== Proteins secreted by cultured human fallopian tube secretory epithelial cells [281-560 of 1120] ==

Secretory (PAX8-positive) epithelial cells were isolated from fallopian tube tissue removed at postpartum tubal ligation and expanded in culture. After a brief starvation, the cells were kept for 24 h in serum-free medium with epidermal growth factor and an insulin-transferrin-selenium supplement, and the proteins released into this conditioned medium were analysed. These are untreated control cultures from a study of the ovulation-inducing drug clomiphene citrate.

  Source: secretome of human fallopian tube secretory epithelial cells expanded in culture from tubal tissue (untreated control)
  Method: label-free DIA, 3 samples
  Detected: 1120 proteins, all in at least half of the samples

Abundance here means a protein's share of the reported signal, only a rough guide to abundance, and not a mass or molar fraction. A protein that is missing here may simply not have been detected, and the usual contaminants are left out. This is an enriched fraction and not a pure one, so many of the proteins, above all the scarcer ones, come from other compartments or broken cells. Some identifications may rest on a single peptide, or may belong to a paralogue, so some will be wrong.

rank,gene,accession,description,share (%),annotated in
281,LDLR,P01130,Low-density lipoprotein receptor,0.038,cell membrane and membrane
282,VAT1,Q99536,Synaptic vesicle membrane protein VAT-1 homolog,0.038,cytoplasm and mitochondrion
283,ARPC2,O15144,Actin-related protein 2/3 complex subunit 2,0.038,cytoplasm and cytoskeleton
284,POTEA/POTEG/POTEE/…,Q6S8J7,POTE ankyrin domain family member A,0.038,
285,ARPC4,P59998,Actin-related protein 2/3 complex subunit 4,0.038,cytoplasm and cytoskeleton
286,NOD1,Q9Y239,Nucleotide-binding oligomerization domain-containing protein 1,0.038,cell membrane and apical cell membrane
287,GPC1,P35052,Glypican-1,0.038,cell membrane and endosome
288,ANXA3,P12429,Annexin A3,0.037,
289,SERPINE2,P07093,Glia-derived nexin,0.037,secreted and extracellular space
290,PSMD14,O00487,26S proteasome non-ATPase regulatory subunit 14,0.037,
291,CFB,P00751,Complement factor B,0.037,secreted and cell surface
292,ALCAM,Q13740,CD166 antigen,0.037,cell membrane and cell projection
293,NACA,Q13765,Nascent polypeptide-associated complex subunit alpha,0.037,cytoplasm and nucleus
294,PPP2CB/PPP2CA,P62714,Serine/threonine-protein phosphatase 2A catalytic subunit beta isoform,0.036,cytoplasm and nucleus
295,CDH2,P19022,Cadherin-2,0.036,cell membrane and sarcolemma
296,serotransferrin,NP_001341632.2,serotransferrin,0.036,
297,RNASET2,O00584,Ribonuclease T2,0.036,secreted and lysosome
298,PFKP,Q01813,"ATP-dependent 6-phosphofructokinase, platelet type",0.036,cytoplasm
299,HTRA1,Q92743,Serine protease HTRA1,0.036,cell membrane and secreted
300,UFM1,P61960,Ubiquitin-fold modifier 1,0.036,nucleus and cytoplasm
301,CLEC11A,Q9Y240,C-type lectin domain family 11 member A,0.036,cytoplasm and secreted
302,GNB1/GNB3/GNB2,P62873,Guanine nucleotide-binding protein G(I)/G(S)/G(T) subunit beta-1,0.036,
303,DCTN2,Q13561,Dynactin subunit 2,0.036,cytoplasm and cytoskeleton
304,RPL8,P62917,Large ribosomal subunit protein uL2,0.035,cytoplasm
305,CAPZB,P47756,F-actin-capping protein subunit beta,0.035,cytoplasm and cytoskeleton
306,EIF5AL1/EIF5A/EIF5A2,Q6IS14,Eukaryotic translation initiation factor 5A-1-like,0.035,cytoplasm and nucleus
307,ECM1,Q16610,Extracellular matrix protein 1,0.035,secreted and extracellular space
308,ARF1/ARF3,P84077,ADP-ribosylation factor 1,0.035,Golgi and synapse
309,ACTR2,P61160,Actin-related protein 2,0.035,cytoplasm and cytoskeleton
310,UCHL1,P09936,Ubiquitin carboxyl-terminal hydrolase isozyme L1,0.035,cytoplasm and endoplasmic reticulum
311,RTN4,Q9NQC3,Reticulon-4,0.035,endoplasmic reticulum and cell membrane
312,CNDP2,Q96KP4,Cytosolic non-specific dipeptidase,0.035,cytoplasm
313,ARHGDIA,P52565,Rho GDP-dissociation inhibitor 1,0.035,cytoplasm
314,CROCC,Q5TZA2,Rootletin,0.035,cytoplasm and cytoskeleton
315,CXCL8,P10145,Interleukin-8,0.035,secreted
316,MDH1,P40925,"Malate dehydrogenase, cytoplasmic",0.034,cytoplasm and cytosol
317,MAPK1,P28482,Mitogen-activated protein kinase 1,0.034,cytoplasm and cytoskeleton
318,RPL12,P30050,Large ribosomal subunit protein uL11,0.034,cytoplasm
319,UBA1,P22314,Ubiquitin-like modifier-activating enzyme 1,0.033,cytoplasm and mitochondrion
320,TKT,P29401,Transketolase,0.033,
321,CLTA,P09496,Clathrin light chain A,0.033,cytoplasmic vesicle membrane and membrane
322,PIK3C3,Q8NEB9,Phosphatidylinositol 3-kinase catalytic subunit type 3,0.033,midbody and late endosome
323,PLOD2,O00469,"Procollagen-lysine,2-oxoglutarate 5-dioxygenase 2",0.032,rough endoplasmic reticulum membrane
324,ATP5F1B,P06576,"ATP synthase F(1) complex subunit beta, mitochondrial",0.032,mitochondrion
325,RPS14,P62263,Small ribosomal subunit protein uS11,0.032,cytoplasm and nucleus
326,NPC2,P61916,NPC intracellular cholesterol transporter 2,0.032,secreted and endoplasmic reticulum
327,CDH6,P55285,Cadherin-6,0.032,cell membrane
328,YWHAB,P31946,14-3-3 protein beta/alpha,0.032,cytoplasm and melanosome
329,CS,O75390,"Citrate synthase, mitochondrial",0.032,mitochondrion
330,VDAC2,P45880,Non-selective voltage-gated ion channel VDAC2,0.031,mitochondrion and membrane
331,RPL7A,P62424,Large ribosomal subunit protein eL8,0.031,cytoplasm
332,UBE2NL/UBE2N,Q5JXB2,Putative ubiquitin-conjugating enzyme E2 N-like,0.031,
333,BMP1/TLL2,P13497,Bone morphogenetic protein 1,0.031,Golgi and secreted
334,PCOLCE,Q15113,Procollagen C-endopeptidase enhancer 1,0.031,secreted
335,RPS18,P62269,Small ribosomal subunit protein uS13,0.031,cytoplasm
336,GANAB,Q14697,Neutral alpha-glucosidase AB,0.03,endoplasmic reticulum and Golgi
337,Krueppel-like,XP_011510377.1,Krueppel-like,0.03,
338,RPL36,Q9Y3U8,Large ribosomal subunit protein eL36,0.03,cytoplasm and cytosol
339,HSPA4,P34932,Heat shock 70 kDa protein 4,0.03,cytoplasm
340,SOD1,P00441,Superoxide dismutase [Cu-Zn],0.03,cytoplasm and nucleus
341,IGLL5,B9A064,Immunoglobulin lambda-like polypeptide 5,0.03,secreted
342,YIPF3,Q9GZM5,Protein YIPF3,0.03,cell membrane and cytoplasm
343,EEF1G,P26641,Elongation factor 1-gamma,0.03,
344,SDCBP,O00560,Syntenin-1,0.03,cell junction and focal adhesion
345,EIF6,P56537,Eukaryotic translation initiation factor 6,0.03,cytoplasm and nucleus
346,QPCT,Q16769,Glutaminyl-peptide cyclotransferase,0.03,secreted
347,AHCY,P23526,Adenosylhomocysteinase,0.03,cytoplasm and melanosome
348,AEBP1,Q8IUX7,Adipocyte enhancer-binding protein 1,0.03,secreted and cytoplasm
349,SPP1,P10451,Osteopontin,0.03,secreted
350,RCN1,Q15293,Reticulocalbin-1,0.03,endoplasmic reticulum
351,DKK1,O94907,Dickkopf-related protein 1,0.03,secreted
352,DAG1,Q14118,Dystroglycan 1,0.029,secreted and extracellular space
353,RPS15A,P62244,Small ribosomal subunit protein uS8,0.029,cytoplasm and nucleus
354,RPL7,P18124,Large ribosomal subunit protein uL30,0.029,cytoplasm
355,TP53I3,Q53FA7,Quinone oxidoreductase PIG3,0.029,
356,RAC2/RAC3/RAC1,P15153,Ras-related C3 botulinum toxin substrate 2,0.028,cytoplasm
357,RPS12,P25398,Small ribosomal subunit protein eS12,0.028,cytoplasm and nucleus
358,IQGAP1,P46940,Ras GTPase-activating-like protein IQGAP1,0.028,cell membrane and nucleus
359,DDOST,P39656,Dolichyl-diphosphooligosaccharide--protein glycosyltransferase 48 kDa subunit,0.028,endoplasmic reticulum
360,RPS2,P15880,Small ribosomal subunit protein uS5,0.028,cytoplasm and nucleus
361,CCT2,P78371,T-complex protein 1 subunit beta,0.028,cytoplasm
362,HCN3,Q9P1Z3,Potassium/sodium hyperpolarization-activated cyclic nucleotide-gated channel 3,0.028,cell membrane
363,VDAC1,P21796,Non-selective voltage-gated ion channel VDAC1,0.028,mitochondrion and cell membrane
364,NPEPPS,P55786,Puromycin-sensitive aminopeptidase,0.027,cytoplasm and cytosol
365,HNRNPK,P61978,Heterogeneous nuclear ribonucleoprotein K,0.027,cytoplasm and nucleus
366,COPA,P53621,Coatomer subunit alpha,0.027,cytoplasm and Golgi
367,EEF1B2,P24534,Elongation factor 1-beta,0.027,
368,MUC1,P15941,Mucin-1,0.027,apical cell membrane and secreted
369,GAS6,Q14393,Growth arrest-specific protein 6,0.027,secreted
370,TNFRSF12A,Q9NP84,Tumor necrosis factor receptor superfamily member 12A,0.027,membrane
371,ITGA3,P26006,Integrin alpha-3,0.027,cell membrane and cell projection
372,CACYBP,Q9HB71,Calcyclin-binding protein,0.027,nucleus and cytoplasm
373,ITM2B,Q9Y287,Integral membrane protein 2B,0.027,Golgi and cell membrane
374,FSCN1,Q16658,Fascin,0.027,cytoplasm and cytosol
375,RHOC/RHOA/RHOB,P08134,Rho-related GTP-binding protein RhoC,0.027,cell membrane and cleavage furrow
376,COL5A1,P20908,Collagen alpha-1(V) chain,0.027,secreted and extracellular space
377,PSMC2,P35998,26S proteasome regulatory subunit 7,0.027,cytoplasm
378,PRKCSH,P14314,Glucosidase 2 subunit beta,0.027,endoplasmic reticulum
379,DDX39B/DDX39A,Q13838,Spliceosome RNA helicase DDX39B,0.027,nucleus and cytoplasm
380,GOT2,P00505,"Aspartate aminotransferase, mitochondrial",0.027,mitochondrion and cell membrane
381,FLNC,Q14315,Filamin-C,0.026,cytoplasm and membrane
382,DSP,P15924,Desmoplakin,0.026,cell junction and desmosome
383,DCBLD2,Q96PD2,"Discoidin, CUB and LCCL domain-containing protein 2",0.026,membrane
384,CPPED1,Q9BRF8,Serine/threonine-protein phosphatase CPPED1,0.026,cytoplasm
385,CANX,P27824,Calnexin,0.026,endoplasmic reticulum and mitochondrion
386,RPL31,P62899,Large ribosomal subunit protein eL31,0.026,cytoplasm
387,PSMA2,P25787,Proteasome subunit alpha type-2,0.026,cytoplasm and nucleus
388,LIF,P15018,Leukemia inhibitory factor,0.026,secreted
389,ARPC3,O15145,Actin-related protein 2/3 complex subunit 3,0.026,cytoplasm and cytoskeleton
390,COL5A2,P05997,Collagen alpha-2(V) chain,0.026,secreted and extracellular space
391,MEI1,Q5TIA1,Meiosis inhibitor protein 1,0.026,
392,MAT2A,P31153,S-adenosylmethionine synthase isoform type-2,0.025,
393,MYADM,Q96S97,Myeloid-associated differentiation marker,0.025,membrane
394,MAP4,P27816,Microtubule-associated protein 4,0.025,cytoplasm and cytoskeleton
395,PARK7,Q99497,Parkinson disease protein 7,0.025,cell membrane and cytoplasm
396,STMN1,P16949,Stathmin,0.025,cytoplasm and cytoskeleton
397,DDX3Y/DDX4/DDX3X,O15523,ATP-dependent RNA helicase DDX3Y,0.025,cytoplasm and nucleus
398,JPT1,Q9UK76,Jupiter microtubule associated homolog 1,0.025,nucleus and cytoplasm
399,MAL2,Q969L2,Protein MAL2,0.025,cell membrane and apical cell membrane
400,RPS26,P62854,Small ribosomal subunit protein eS26,0.025,cytoplasm and cytosol
401,RPL27,P61353,Large ribosomal subunit protein eL27,0.025,cytoplasm and cytosol
402,RPS16,P62249,Small ribosomal subunit protein uS9,0.025,cytoplasm and nucleus
403,STIP1,P31948,Stress-induced-phosphoprotein 1,0.024,cytoplasm and nucleus
404,SPON1,Q9HCB6,Spondin-1,0.024,secreted and extracellular space
405,TCP1,P17987,T-complex protein 1 subunit alpha,0.024,cytoplasm and cytosol
406,AKR1B1,P15121,Aldo-keto reductase family 1 member B1,0.024,cytoplasm
407,PAPPA,Q13219,Pappalysin-1,0.024,secreted
408,CDC37,Q16543,Hsp90 co-chaperone Cdc37,0.023,cytoplasm
409,CORO1C,Q9ULV4,Coronin-1C,0.023,cell membrane and cell projection
410,CALD1,Q05682,Caldesmon,0.023,cytoplasm and cytoskeleton
411,CD248,Q9HCU0,Endosialin,0.023,membrane
412,ARPC1B,O15143,Actin-related protein 2/3 complex subunit 1B,0.023,cytoplasm and cytoskeleton
413,PDIA4,P13667,Protein disulfide-isomerase A4,0.023,endoplasmic reticulum and melanosome
414,RPL28,P46779,Large ribosomal subunit protein eL28,0.023,cytoplasm
415,RPL13,P26373,Large ribosomal subunit protein eL13,0.023,cytoplasm
416,SUB1,P53999,Activated RNA polymerase II transcriptional coactivator p15,0.023,nucleus
417,RPS20,P60866,Small ribosomal subunit protein uS10,0.023,cytoplasm
418,RPS4X/RPS4Y2,P62701,"Small ribosomal subunit protein eS4, X isoform",0.023,cytoplasm and nucleus
419,RPL36AL/RPL36A,Q969Q0,Ribosomal protein eL42-like,0.023,cytoplasm
420,SRPX2,O60687,Sushi repeat-containing protein SRPX2,0.023,secreted and cytoplasm
421,S100A14,Q9HCY8,Protein S100-A14,0.023,cytoplasm
422,HNRNPD,Q14103,Heterogeneous nuclear ribonucleoprotein D0,0.023,nucleus and cytoplasm
423,NRCAM,Q92823,Neuronal cell adhesion molecule,0.022,cell membrane and cell projection
424,RPL10A,P62906,Large ribosomal subunit protein uL1,0.022,cytoplasm
425,RPL15,P61313,Large ribosomal subunit protein eL15,0.022,cytoplasm
426,RPS3A,P61247,Small ribosomal subunit protein eS1,0.022,cytoplasm and nucleus
427,EIF2S3,P41091,Eukaryotic translation initiation factor 2 subunit 3,0.022,cytoplasm and cytosol
428,RPS21,P63220,Small ribosomal subunit protein eS21,0.022,cytoplasm and cytosol
429,PABPC1,P11940,Polyadenylate-binding protein 1,0.022,cytoplasm and stress granule
430,CCT8,P50990,T-complex protein 1 subunit theta,0.022,cytoplasm and cytoskeleton
431,GNG12,Q9UBI6,Guanine nucleotide-binding protein G(I)/G(S)/G(O) subunit gamma-12,0.022,cell membrane
432,RPS28,P62857,Small ribosomal subunit protein eS28,0.022,cytoplasm and cytosol
433,B4GALT1,P15291,"Beta-1,4-galactosyltransferase 1",0.022,Golgi and cell membrane
434,RPL32,P62910,Large ribosomal subunit protein eL32,0.022,cytoplasm
435,AKR1A1,P14550,Aldo-keto reductase family 1 member A1,0.022,cytoplasm and cytosol
436,VASN,Q6EMK4,Vasorin,0.022,membrane and secreted
437,BSG,P35613,Basigin,0.022,melanosome and cell membrane
438,APLP2,Q06481,Amyloid beta precursor like protein 2,0.022,cell membrane and nucleus
439,RPL17,P18621,Large ribosomal subunit protein uL22,0.022,cytoplasm
440,STC1,P52823,Stanniocalcin-1,0.022,secreted
441,TALDO1,P37837,Transaldolase,0.022,nucleus and cytoplasm
442,RPL30,P62888,Large ribosomal subunit protein eL30,0.021,cytoplasm
443,PSMA5,P28066,Proteasome subunit alpha type-5,0.021,cytoplasm and nucleus
444,BASP1,P80723,Brain acid soluble protein 1,0.021,cell membrane and cell projection
445,HEXB,P07686,Beta-hexosaminidase subunit beta,0.021,lysosome and cytoplasmic vesicle
446,PLS1,Q14651,Plastin-1,0.021,cytoplasm and cell projection
447,UBE2V1,Q13404,Ubiquitin-conjugating enzyme E2 variant 1,0.021,nucleus
448,RNH1,P13489,Ribonuclease inhibitor,0.021,cytoplasm and nucleus
449,CD151,P48509,CD151 antigen,0.021,cell membrane
450,MARCKS,P29966,Myristoylated alanine-rich C-kinase substrate,0.021,cell membrane and cytoplasm
451,CLIC4,Q9Y696,Chloride intracellular channel protein 4,0.021,cytoplasm and cytoskeleton
452,PSMA7,O14818,Proteasome subunit alpha type-7,0.021,cytoplasm and nucleus
453,GARS1,P41250,Glycine--tRNA ligase,0.021,cytoplasm and cell projection
454,RAB5B/RAB5C/RAB5A,P61020,Ras-related protein Rab-5B,0.021,cell membrane and early endosome membrane
455,ANXA6,P08133,Annexin A6,0.021,cytoplasm and melanosome
456,ERO1A,Q96HE7,ERO1-like protein alpha,0.021,endoplasmic reticulum and Golgi
457,RPN1,P04843,Dolichyl-diphosphooligosaccharide--protein glycosyltransferase subunit 1,0.021,endoplasmic reticulum and melanosome
458,TNNI3K,Q59H18,Serine/threonine-protein kinase TNNI3K,0.021,nucleus and cytoplasm
459,PCBP1,Q15365,Poly(rC)-binding protein 1,0.021,nucleus and cytoplasm
460,S100A16,Q96FQ6,Protein S100-A16,0.021,nucleus and nucleolus
461,RAB15,P59190,Ras-related protein Rab-15,0.021,cell membrane
462,RPL19,P84098,Large ribosomal subunit protein eL19,0.021,cytoplasm
463,ACLY,P53396,ATP-citrate synthase,0.02,cytoplasm and cytosol
464,CCT4,P50991,T-complex protein 1 subunit delta,0.02,cytoplasm and melanosome
465,ICAM1,P05362,Intercellular adhesion molecule 1,0.02,membrane
466,RAB11A/RAB11B,P62491,Ras-related protein Rab-11A,0.02,cell membrane and endosome membrane
467,HDGF,P51858,Hepatoma-derived growth factor,0.02,nucleus and cytoplasm
468,FSTL3,O95633,Follistatin-related protein 3,0.02,secreted and nucleus
469,PSMA4,P25789,Proteasome subunit alpha type-4,0.02,cytoplasm and nucleus
470,RPS7,P62081,Small ribosomal subunit protein eS7,0.02,cytoplasm and cytoskeleton
471,CTSD,P07339,Cathepsin D,0.02,lysosome and melanosome
472,EIF3D,O15371,Eukaryotic translation initiation factor 3 subunit D,0.02,cytoplasm
473,ARL6IP5,O75915,PRA1 family protein 3,0.02,endoplasmic reticulum and cell membrane
474,LRPPRC,P42704,"Leucine-rich PPR motif-containing protein, mitochondrial",0.019,mitochondrion and nucleus
475,FUCA2,Q9BTY2,Plasma alpha-L-fucosidase,0.019,secreted
476,RPL5,P46777,Large ribosomal subunit protein uL18,0.019,cytoplasm and nucleus
477,SERBP1,Q8NC51,SERPINE1 mRNA-binding protein 1,0.019,cytoplasm and nucleus
478,C1R,P00736,Complement C1r subcomponent,0.019,secreted and cell surface
479,HNRNPC,P07910,Heterogeneous nuclear ribonucleoproteins C1/C2,0.019,nucleus
480,VDAC3,Q9Y277,Non-selective voltage-gated ion channel VDAC3,0.019,mitochondrion and membrane
481,YBX3/YBX1/YBX2,P16989,Y-box-binding protein 3,0.019,cytoplasm and nucleus
482,SPTBN1,Q01082,"Spectrin beta chain, non-erythrocytic 1",0.019,cytoplasm and cytoskeleton
483,IPO5,O00410,Importin-5,0.019,cytoplasm and nucleus
484,RPS27/RPS27L,P42677,Small ribosomal subunit protein eS27,0.019,cytoplasm and nucleus
485,TXNDC17,Q9BRA2,Thioredoxin domain-containing protein 17,0.019,cytoplasm
486,SPOCK2,Q92563,Testican-2,0.019,secreted and extracellular space
487,GSTO1,P78417,Glutathione S-transferase omega-1,0.019,cytoplasm and cytosol
488,PLOD3,O60568,Multifunctional procollagen lysine hydroxylase and glycosyltransferase LH3,0.018,rough endoplasmic reticulum and endoplasmic reticulum
489,PSMA3,P25788,Proteasome subunit alpha type-3,0.018,cytoplasm and nucleus
490,APMAP,Q9HDC9,Adipocyte plasma membrane-associated protein,0.018,membrane
491,SRPX,P78539,Sushi repeat-containing protein SRPX,0.018,cell surface
492,SPOCK1,Q08629,Testican-1,0.018,secreted and extracellular space
493,COPB2,P35606,Coatomer subunit beta',0.018,cytoplasm and cytosol
494,EFEMP2,O95967,EGF-containing fibulin-like extracellular matrix protein 2,0.018,secreted and extracellular space
495,SDF4,Q9BRK5,45 kDa calcium-binding protein,0.018,Golgi and cytoplasm
496,SLC25A3,Q00325,Solute carrier family 25 member 3,0.018,mitochondrion
497,SDC1,P18827,Syndecan-1,0.018,membrane and secreted
498,ANP32A,P39687,Acidic leucine-rich nuclear phosphoprotein 32 family member A,0.018,nucleus and cytoplasm
499,ITGA2,P17301,Integrin alpha-2,0.018,membrane
500,ILF3,Q12906,Interleukin enhancer-binding factor 3,0.018,nucleus and nucleolus
501,P4HA1,P13674,Prolyl 4-hydroxylase subunit alpha-1,0.018,endoplasmic reticulum
502,AKAP12,Q02952,A-kinase anchor protein 12,0.017,cytoplasm and cell cortex
503,SERPINB7,O75635,Serpin B7,0.017,cytoplasm
504,HYOU1,Q9Y4L1,Hypoxia up-regulated protein 1,0.017,endoplasmic reticulum
505,EIF4H,Q15056,Eukaryotic translation initiation factor 4H,0.017,cytoplasm and perinuclear region
506,IDH1,O75874,Isocitrate dehydrogenase [NADP] cytoplasmic,0.017,cytoplasm and cytosol
507,IGF2,P01344,Insulin-like growth factor 2,0.017,secreted
508,SAA1,P0DJI8,Serum amyloid A-1 protein,0.017,secreted
509,SND1,Q7KZF4,Staphylococcal nuclease domain-containing protein 1,0.017,cytoplasm and nucleus
510,H1-5,P16401,Histone H1.5,0.017,nucleus and chromosome
511,AXL,P30530,Tyrosine-protein kinase receptor UFO,0.017,cell membrane
512,TWSG1,Q9GZX9,Twisted gastrulation protein homolog 1,0.017,secreted
513,FBLN1,P23142,Fibulin-1,0.017,secreted and extracellular space
514,ZYX,Q15942,Zyxin,0.017,cytoplasm and cytoskeleton
515,RARRES2,Q99969,Retinoic acid receptor responder protein 2,0.017,secreted
516,LTBP1,Q14766,Latent-transforming growth factor beta-binding protein 1,0.017,secreted and extracellular space
517,NAP1L1,P55209,Nucleosome assembly protein 1-like 1,0.017,nucleus and melanosome
518,RPL22,P35268,Large ribosomal subunit protein eL22,0.017,cytoplasm
519,KPNB1,Q14974,Importin subunit beta-1,0.017,cytoplasm and nucleus
520,BZW1,Q7L1Q6,eIF5-mimic protein 2,0.017,
521,HSPA9,P38646,"Stress-70 protein, mitochondrial",0.017,mitochondrion and nucleus
522,DDAH1,O94760,"N(G),N(G)-dimethylarginine dimethylaminohydrolase 1",0.017,
523,CD47,Q08722,Leukocyte surface antigen CD47,0.017,cell membrane
524,MAPRE1,Q15691,Microtubule-associated protein RP/EB family member 1,0.017,cytoplasm and cytoskeleton
525,COL18A1,P39060,Collagen alpha-1(XVIII) chain,0.017,secreted and extracellular space
526,MT-CO2,P00403,Cytochrome c oxidase subunit 2,0.017,mitochondrion
527,MTHFD1,P11586,"C-1-tetrahydrofolate synthase, cytoplasmic",0.017,cytoplasm
528,NIBAN2,Q96TA1,Protein Niban 2,0.017,cytoplasm and cytosol
529,S100A13,Q99584,Protein S100-A13,0.016,cytoplasm and secreted
530,SRSF3,P84103,Serine/arginine-rich splicing factor 3,0.016,nucleus and cytoplasm
531,PRDX2,P32119,Peroxiredoxin-2,0.016,cytoplasm
532,LAMB2,P55268,Laminin subunit beta-2,0.016,secreted and extracellular space
533,RPL24,P83731,Large ribosomal subunit protein eL24,0.016,cytoplasm
534,PSMB1,P20618,Proteasome subunit beta type-1,0.016,cytoplasm and nucleus
535,RAB7A,P51149,Ras-related protein Rab-7a,0.016,cytoplasmic vesicle and phagosome membrane
536,SERPINB8/SERPINB6,P50452,Serpin B8,0.016,cytoplasm
537,FAU,P62861,Ubiquitin-like FUBI-ribosomal protein eS30 fusion protein,0.016,cytoplasm and nucleus
538,HK1,P19367,Hexokinase-1,0.016,mitochondrion and cytoplasm
539,CD82,P27701,CD82 antigen,0.016,cell membrane and cytoplasmic vesicle
540,FUBP1,Q96AE4,Far upstream element-binding protein 1,0.016,nucleus
541,PDCD5,O14737,Programmed cell death protein 5,0.016,
542,FAM53C,Q9NYF3,Protein FAM53C,0.016,
543,CNN3,Q15417,Calponin-3,0.016,
544,PTMS,P20962,Parathymosin,0.016,
545,SEPTIN9,Q9UHD8,Septin-9,0.016,cytoplasm and cytoskeleton
546,SLC25A6,P12236,ADP/ATP translocase 3,0.016,mitochondrion and membrane
547,NPM1,P06748,Nucleophosmin,0.016,nucleus and nucleolus
548,LAP3,P28838,Cytosol aminopeptidase,0.016,cytoplasm
549,LAMP1,P11279,Lysosome-associated membrane glycoprotein 1,0.015,lysosome and endosome membrane
550,SERPINB1,P30740,Leukocyte elastase inhibitor,0.015,secreted and cytoplasm
551,PSME1,Q06323,Proteasome activator complex subunit 1,0.015,
552,ATP5MG,O75964,"ATP synthase F(0) complex subunit g, mitochondrial",0.015,mitochondrion
553,PLAUR,Q03405,Urokinase plasminogen activator surface receptor,0.015,cell membrane and cell projection
554,MYOF,Q9NZM1,Myoferlin,0.015,cell membrane and nucleus
555,PNP,P00491,Purine nucleoside phosphorylase,0.015,cytoplasm
556,EIF3F,O00303,Eukaryotic translation initiation factor 3 subunit F,0.015,cytoplasm
557,RPL13A,P40429,Large ribosomal subunit protein uL13,0.015,cytoplasm
558,LMAN2,Q12907,Vesicular integral-membrane protein VIP36,0.015,endoplasmic reticulum and Golgi
559,PLAT,P00750,Tissue-type plasminogen activator,0.015,secreted and extracellular space
560,IGF2R,P11717,Cation-independent mannose-6-phosphate receptor,0.015,Golgi and endosome membrane